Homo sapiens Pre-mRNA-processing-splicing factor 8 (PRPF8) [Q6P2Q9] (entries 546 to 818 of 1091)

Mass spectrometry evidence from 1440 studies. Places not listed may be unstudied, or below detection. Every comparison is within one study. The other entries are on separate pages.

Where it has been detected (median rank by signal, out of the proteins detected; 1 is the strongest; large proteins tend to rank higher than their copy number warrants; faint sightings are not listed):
ES-2 cells: rank 800 of 4800 (1 study)
NCI-H2030 cells: rank 870 of 5600 (2 studies, 860 to 880)
aortic endothelial cells: rank 910 of 6100 (2 studies, 690 to 1100)
meibomian gland carcinoma cells: rank 710 of 3800 (1 study)
spleen: rank 660 of 3200 (1 study)
SK-OV-3 cells: rank 770 of 4400 (4 studies, 270 to 1200)
AC16 cells: rank 940 of 6500 (2 studies, 880 to 1000)
glioblastoma tumor: rank 660 of 3100 (1 study)
B cells: rank 630 of 2900 (3 studies, 51 to 1000)
Hs 766T cells: rank 580 of 2400 (2 studies, 550 to 600)
metastatic pancreatic ductal adenocarcinoma tumor: rank 980 of 7000 (1 study)
brain organoids (Homo sapiens with Oropouche virus): rank 860 of 5200 (1 study)
OMM2.5 cells: rank 680 of 3400 (1 study)
colon mucosa: rank 720 of 3700 (4 studies, 500 to 960)
SK-MEL-2 cells: rank 960 of 6600 (1 study)
SQ20B cells: rank 680 of 3200 (1 study)
lung endothelial cells: rank 1100 of 8500 (1 study)
esophagus: rank 810 of 4600 (4 studies, 400 to 1400)
EGI-1 cells: rank 920 of 5800 (1 study)
A431 cells: rank 940 of 6200 (4 studies, 540 to 1600)
HepaRG cells: rank 570 of 2200 (1 study)
DU145 cells: rank 950 of 6200 (2 studies, 880 to 1000)
kidney: rank 760 of 3900 (5 studies, 250 to 1600)
thyroid: rank 550 of 2100 (2 studies)
HK-2 cells: rank 830 of 4600 (2 studies, 800 to 850)
OVSAHO cells: rank 860 of 5000 (1 study)
low-grade serous ovarian carcinoma cell lines: rank 900 of 5500 (1 study)
hepatic progenitor cells: rank 710 of 3400 (1 study)
T cells: rank 750 of 3700 (7 studies, 180 to 1500)
CFPAC-1 cells: rank 580 of 2200 (2 studies, 550 to 600)
leukemic stem/progenitor cells: rank 1100 of 7800 (1 study)
H460 cells: rank 850 of 4800 (2 studies, 730 to 980)
HEK293A cells: rank 820 of 4400 (1 study)
hematopoietic stem cells: rank 740 of 3500 (1 study)
brain: rank 890 of 5100 (3 studies, 660 to 2600)
differentiated neurons: rank 710 of 3200 (1 study)
pancreatic cancer cell lines: rank 740 of 3500 (1 study)
SCC-25 cells: rank 720 of 3300 (1 study)
HFF-1 cells: rank 870 of 4700 (4 studies, 290 to 1200)
frontal lobe: rank 690 of 3000 (1 study)
SCC61 cells: rank 740 of 3300 (1 study)
heart left ventricle: rank 950 of 5500 (3 studies, 500 to 1300)
hippocampal graft (Homo sapiens with Mus musculus): rank 1100 of 7600 (1 study)
kidney cortex: rank 890 of 4600 (2 studies, 320 to 1500)
neuroepithelial stem cells: rank 740 of 3200 (1 study)
thyroid gland: rank 840 of 4100 (2 studies, 580 to 1100)
small airway: rank 670 of 2600 (1 study)
endothelial colony forming cells: rank 1200 of 8300 (1 study)
SU-DIPGXIII cells: rank 670 of 2600 (1 study)
BT40 cells: rank 900 of 4600 (1 study)
pelvis: rank 980 of 5400 (1 study)
keratinocytes: rank 850 of 4100 (6 studies, 230 to 1900)
bone marrow plasma cells: rank 940 of 4900 (2 studies, 220 to 1700)
teratoma: rank 780 of 3400 (1 study)
pluripotent stem cells: rank 1000 of 5600 (1 study)
dental pulp stem cells: rank 890 of 4400 (1 study)
liver endothelial cells: rank 1200 of 8400 (1 study)
umbilical vein endothelial cells: rank 870 of 4100 (6 studies, 430 to 1100)
bronchial epithelial cells: rank 820 of 3600 (2 studies, 730 to 900)
cardiac endothelial cells: rank 1200 of 8400 (1 study)
OCI cells: rank 740 of 2900 (1 study)
H292 cells: rank 560 of 1700 (1 study)
LGG275 astrocytoma cells: rank 1000 of 5300 (1 study)
AGS cells: rank 1000 of 5300 (3 studies, 930 to 1100)
blood outgrowth endothelial cells: rank 1300 of 8300 (1 study)
prostate tumor xenograft: rank 540 of 1500 (1 study)
skeletal muscle myotubes: rank 820 of 3400 (2 studies, 190 to 1400)
articular chondrocytes: rank 1200 of 7200 (1 study)
iPSC-derived macrophages: rank 950 of 4500 (4 studies, 550 to 1400)
skin fibroblasts: rank 910 of 4100 (9 studies, middle half 360 to 1200)
monocytes: rank 770 of 2900 (4 studies, 390 to 830)
BEAS-2B cells: rank 710 of 2500 (3 studies, 410 to 1600)
patient-derived tumoroids: rank 1200 of 6600 (1 study)
CD8+ T cells: rank 700 of 2400 (4 studies, 230 to 800)
skull: rank 940 of 4200 (2 studies, 670 to 1200)
cholangiocytes: rank 1300 of 7500 (1 study)
bone marrow: rank 910 of 3800 (2 studies, 860 to 950)
cardiac fibroblasts: rank 830 of 3200 (2 studies, 720 to 940)
786-O cells: rank 590 of 1600 (3 studies, 280 to 830)
pancreatic β-like cell spheroids: rank 720 of 2400 (1 study)
bile duct: rank 1000 of 4600 (1 study)
LX-2 cells: rank 1300 of 7300 (2 studies, 1200 to 1300)
THP-1 cells (Homo sapiens with Mycobacterium marinum): rank 820 of 3100 (1 study)
MFM223 and MDA-MB-231 cells: rank 1200 of 6900 (1 study)
CaOV3 cells: rank 1100 of 5000 (1 study)
dentate gyrus: rank 1000 of 4900 (1 study)
coronary artery endothelial cells: rank 930 of 3900 (4 studies, 270 to 1400)
bone marrow mesenchymal stromal cells: rank 1000 of 4800 (2 studies, 640 to 1500)
mature monocyte-derived dendritic cells (Homo sapiens with human herpesvirus 2): rank 930 of 3800 (1 study)
limbal epithelial stem cells: rank 970 of 4100 (1 study)
pheochromocytoma cells: rank 910 of 3600 (1 study)
NIH:OVCAR-3 cells: rank 1100 of 4900 (1 study)
hepatocyte-like cells: rank 870 of 3300 (1 study)
adrenal gland: rank 1200 of 6300 (3 studies, 1000 to 1900)
granulosa cells: rank 970 of 4000 (4 studies, 270 to 1100)
iPSC-derived midbrain progenitor cells: rank 1300 of 6700 (1 study)
ileum: rank 920 of 3500 (1 study)
CD8+ T cell clones: rank 830 of 2800 (1 study)
ABC-1 cells: rank 900 of 3300 (1 study)
pancreatic ductal adenocarcinoma cells: rank 600 of 1400 (1 study)
intermediate monocytes: rank 1000 of 4100 (1 study)
KURAMOCHI cells: rank 1100 of 5100 (1 study)
pancreatic tumor: rank 1100 of 5100 (4 studies, 370 to 1500)
lung: rank 930 of 3400 (9 studies, middle half 590 to 1300)
pancreatic stroma: rank 720 of 2000 (1 study)
pelvis bone marrow: rank 1200 of 5500 (1 study)
liver metastasis: rank 1400 of 7000 (1 study)
SK-HEP-1 cells: rank 980 of 3600 (1 study)
epidermis: rank 780 of 2300 (3 studies, 200 to 1100)
HGEK-16 gingival keratinocytes: rank 910 of 3100 (1 study)
endometrium: rank 1000 of 4000 (1 study)
ascending colon: rank 790 of 2300 (1 study)
RT-112 cells: rank 840 of 2600 (2 studies, 100 to 1600)
cerebellum: rank 1000 of 3700 (4 studies, 320 to 1700)
mature monocyte-derived dendritic cells: rank 1000 of 3800 (1 study)
IMR-90 cells: rank 1500 of 7500 (1 study)
cardiac organoids: rank 1200 of 5200 (2 studies, 900 to 1600)
exocrine pancreas: rank 1300 of 5800 (2 studies, 1100 to 1500)
monocyte-derived mature dendritic cells (Homo sapiens with Human alphaherpesvirus 2): rank 1100 of 3900 (1 study)
adipose-derived stem cells: rank 960 of 3100 (1 study)
macrophages: rank 1000 of 3600 (2 studies, 400 to 1700)
skull bone marrow: rank 1100 of 4300 (1 study)
Caki-1 cells: rank 810 of 2200 (3 studies, 430 to 900)
stem cell-derived islets: rank 1200 of 4700 (1 study)
high-grade glioma: rank 1000 of 3500 (2 studies, 840 to 1200)
SK-N-BE(2)-C cells: rank 1200 of 4700 (1 study)
olfactory mucosa: rank 1000 of 3300 (1 study)
HGEK-16 gingival keratinocytes (Homo sapiens with Aggregatibacter actinomycetemcomitans): rank 1000 of 3300 (1 study)
HGEK-16 gingival keratinocytes (Homo sapiens with Aggregatibacter aphrophilus with Aggregatibacter actinomycetemcomitans): rank 1000 of 3300 (1 study)
patient-derived glioblastoma cells: rank 1100 of 4100 (1 study)
colorectal adenoma: rank 1300 of 5200 (2 studies, 1100 to 1400)
WI-38 cells: rank 900 of 2500 (1 study)
air-liquid interface bronchial epithelial cultures (Homo sapiens with Rhinovirus C): rank 780 of 1900 (1 study)
skin: rank 1100 of 3400 (10 studies, middle half 820 to 1300)
skeletal muscle fibers: rank 1000 of 3200 (1 study)
myoblasts (Homo sapiens with Zika virus): rank 1000 of 3300 (1 study)
intracellular in epithelial cells (Pseudomonas aeruginosa with Homo sapiens): rank 1200 of 4200 (1 study)
myotubes: rank 920 of 2500 (3 studies, 850 to 1200)
distal colon: rank 730 of 1600 (1 study)
monocyte-derived mature dendritic cells: rank 1100 of 3900 (1 study)
proximal colon: rank 720 of 1600 (1 study)
iPSC-derived skeletal muscle cells: rank 630 of 1200 (1 study)
liver: rank 1300 of 4700 (19 studies, middle half 930 to 1800)
HGEK-16 gingival keratinocytes (Homo sapiens with Aggregatibacter aphrophilus): rank 1100 of 3300 (1 study)
3D bone model: rank 1100 of 3300 (1 study)
oral squamous cell carcinoma: rank 1300 of 4600 (1 study)
myoblasts: rank 960 of 2700 (2 studies, 830 to 1100)
hepatocytes: rank 1100 of 3500 (7 studies, 760 to 2300)
gingival epithelial cells: rank 630 of 1100 (1 study)
vertebra: rank 1400 of 5700 (1 study)
QH cells: rank 1100 of 3500 (1 study)
bone marrow mesenchymal progenitor cells: rank 1100 of 3500 (1 study)
monocyte-derived macrophages: rank 1200 of 3900 (10 studies, middle half 970 to 1600)
ovary: rank 1100 of 3600 (2 studies, 1000 to 1300)
dermal fibroblasts: rank 1400 of 5300 (10 studies, middle half 820 to 1900)
HCA2 fibroblasts: rank 860 of 2000 (1 study)
AML blasts: rank 1500 of 5800 (2 studies, 160 to 2800)
coronary artery smooth muscle cells: rank 1200 of 3600 (2 studies, 1100 to 1300)
monocyte-derived mature dendritic cells (Homo sapiens with Human alphaherpesvirus 1): rank 1200 of 3900 (1 study)
H1944 cells: rank 1000 of 2700 (1 study)
mature monocyte-derived dendritic cells (Homo sapiens with human herpesvirus 1): rank 1200 of 3800 (1 study)
pancreatic islets: rank 1400 of 4700 (3 studies, 320 to 1400)
differentiated SH-SY5Y cells: rank 730 of 1300 (1 study)
Purkinje cells: rank 1200 of 3400 (1 study)
induced hepatocytes: rank 1500 of 5900 (1 study)
menstrual blood-derived mesenchymal stem cells: rank 720 of 1300 (1 study)
terminal ileum: rank 790 of 1500 (1 study)
colon goblet cells: rank 1700 of 6800 (1 study)
H1975 cells: rank 1100 of 3000 (1 study)
Huh-7 Lunet cells: rank 1100 of 2700 (1 study)
HFF cells infected with parasites (Toxoplasma gondii with Homo sapiens): rank 1300 of 4000 (1 study)
colon: rank 1400 of 4400 (6 studies, 520 to 1800)
interventricular septum: rank 1500 of 5400 (1 study)
sonicate fluid: rank 1100 of 2700 (1 study)
kidney tubules: rank 1500 of 5000 (1 study)
C3A cells: rank 1200 of 3400 (1 study)
olfactory neuroepithelial cells: rank 1100 of 2900 (1 study)
monocyte-derived dendritic cells: rank 970 of 2100 (1 study)
intestinal organoid monolayers (Homo sapiens with microbial community): rank 1700 of 6300 (1 study)
jejunal enteroids: rank 1800 of 6700 (1 study)
cerebral cortex: rank 1600 of 5500 (4 studies, 1200 to 2500)
urinary bladder: rank 1500 of 4600 (1 study)
intrahepatic cholangiocarcinoma cell lines: rank 1100 of 2700 (1 study)
gastric tumor tissue immune cells: rank 880 of 1600 (1 study)
epithelium overlying fibroblastic foci: rank 1100 of 2500 (1 study)
gingival fibroblasts (Homo sapiens with Human alphaherpesvirus 1): rank 1600 of 5200 (1 study)
cytotrophoblast progenitor cells: rank 1200 of 2900 (1 study)
HFF-1 cells (Homo sapiens with Monkeypox virus): rank 1200 of 3000 (1 study)
lung alveoli: rank 920 of 1700 (1 study)
glomerulus: rank 1200 of 2900 (2 studies, 1100 to 1400)
head and neck squamous cell carcinoma tumor: rank 2200 of 9200 (1 study)
perirhinal cortex: rank 1600 of 4900 (1 study)
blastocyst: rank 1700 of 5800 (1 study)
skin organoid epidermis: rank 1900 of 7100 (1 study)
cartilage chondrocytes: rank 1300 of 3100 (1 study)
entorhinal cortex: rank 1600 of 4800 (1 study)
MDA-MB-415 cells: rank 1500 of 4000 (1 study)
meningioma: rank 930 of 1600 (2 studies, 540 to 1300)
placenta: rank 940 of 1600 (1 study)
thoracic aorta: rank 1900 of 6800 (1 study)
olfactory bulb: rank 1400 of 3300 (1 study)
adipocytes: rank 1500 of 3700 (2 studies, 890 to 2000)
pancreatic tumor stroma: rank 1100 of 1900 (1 study)
HCT-15 cells: rank 1900 of 5900 (2 studies, 590 to 3100)
epidermis of skin equivalent: rank 1500 of 3700 (1 study)
CA1 region of hippocampus: rank 1800 of 5300 (1 study)
mitral valve: rank 1300 of 3000 (1 study)
visceral adipose tissue: rank 1200 of 2400 (2 studies, 1100 to 1300)
adrenal medulla: rank 1200 of 2400 (1 study)
microglia: rank 2100 of 7200 (1 study)
esophageal epithelium: rank 1300 of 2500 (1 study)
SGBS preadipocytes: rank 1300 of 2600 (1 study)
heart: rank 1500 of 3500 (2 studies, 530 to 2400)
brown adipocytes: rank 1400 of 3100 (1 study)
aortic smooth muscle cells: rank 1800 of 5300 (1 study)
hepatocyte spheroids: rank 1400 of 3200 (3 studies, 1300 to 1500)
amniotic fluid cells: rank 1300 of 2700 (1 study)
jejunal enterocytes: rank 2000 of 6200 (1 study)
glomeruli: rank 1600 of 4000 (2 studies, 1000 to 2300)
frontal cortex: rank 1700 of 4100 (3 studies, 1100 to 2200)
Huh7 cells (Homo sapiens with Dengue virus): rank 1100 of 1800 (1 study)
subcutaneous adipose tissue: rank 1700 of 3900 (3 studies, 1300 to 3600)
fibroblastic foci: rank 1200 of 2000 (2 studies, 870 to 1600)
intestine: rank 1400 of 2600 (1 study)
oral squamous cell carcinoma tissue: rank 1100 of 1700 (1 study)
right atrium: rank 2000 of 5200 (2 studies, 1900 to 2100)
left ventricle: rank 2100 of 5600 (4 studies, 1700 to 2100)
meninges: rank 1500 of 3100 (1 study)
lymph node: rank 1200 of 2000 (1 study)
skeletal muscle: rank 1600 of 3500 (4 studies, 1100 to 2500)
hippocampus: rank 2000 of 5000 (2 studies, 1800 to 2300)
HMEC-1 cells: rank 1700 of 3300 (1 study)
jejunal mucosa: rank 2300 of 6400 (1 study)
iPSC-derived midbrain dopaminergic neurons: rank 2400 of 6800 (2 studies, 1900 to 2800)
circulating osteoprogenitor cells: rank 1600 of 2900 (1 study)
primary hepatocytes: rank 2200 of 5400 (2 studies, 1900 to 2400)
sputum: rank 1500 of 2600 (1 study)
left atrium: rank 2200 of 5300 (1 study)
bronchoalveolar lavage fluid: rank 2000 of 4600 (1 study)
HCC1937 cells: rank 1900 of 4100 (1 study)
HFE145 cells: rank 1500 of 2400 (1 study)
urine: rank 1500 of 2300 (1 study)
carotid atherosclerotic plaque: rank 2100 of 4400 (1 study)
VL-17A cells: rank 2400 of 6100 (1 study)
PANC-1 and stellate cell co-culture: rank 1400 of 2000 (1 study)
thrombus: rank 1500 of 2300 (1 study)
rectal cancer: rank 2000 of 4000 (1 study)
MKN45 cells: rank 1600 of 2400 (1 study)
myocardium: rank 2600 of 6000 (1 study)
stratum corneum: rank 2000 of 3500 (1 study)
temporal artery: rank 2200 of 4200 (1 study)
germinal vesicle oocytes: rank 2700 of 6000 (1 study)
sperm: rank 2800 of 6300 (2 studies, 2100 to 3600)
2-cell embryo: rank 2900 of 6100 (1 study)
premotor cortex: rank 2300 of 3700 (1 study)
muscle-tendon tissue: rank 2100 of 3000 (1 study)
occipital artery: rank 2600 of 4200 (1 study)
temporal cortex: rank 2800 of 4800 (2 studies, 2800 to 2900)
femoral artery: rank 2600 of 3600 (1 study)
substantia nigra: rank 3100 of 5200 (1 study)

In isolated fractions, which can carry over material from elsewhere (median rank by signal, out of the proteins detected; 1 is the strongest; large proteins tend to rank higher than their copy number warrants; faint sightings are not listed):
RPE1 cells, chromatin: rank 10 of 4600 (1 study)
metastatic melanoma tissue, extracellular vesicles: rank 19 of 6000 (1 study)
fibroblasts, nucleus (Homo sapiens with Murine respirovirus): rank 23 of 6600 (1 study)
fibroblasts, nucleus: rank 24 of 6600 (1 study)
SupT1 cells, virions (Homo sapiens with Human immunodeficiency virus 1): rank 7 of 370 (1 study)
Huh7 cells, nucleus: rank 24 of 4200 (1 study)
HEK293 cells, chromatin: rank 27 of 4500 (1 study)
HAP1 cells, nucleus: rank 23 of 2400 (1 study)
HL-60 cells, nucleus: rank 20 of 1300 (1 study)
KBM-7 cells, chromatin: rank 37 of 3200 (1 study)
iPSC-derived cortical neurons, insoluble fraction: rank 37 of 3200 (1 study)
HCT116 cells, nucleus: rank 38 of 3100 (4 studies, 7 to 100)
HEK293T cells, FUS droplets: rank 44 of 2400 (1 study)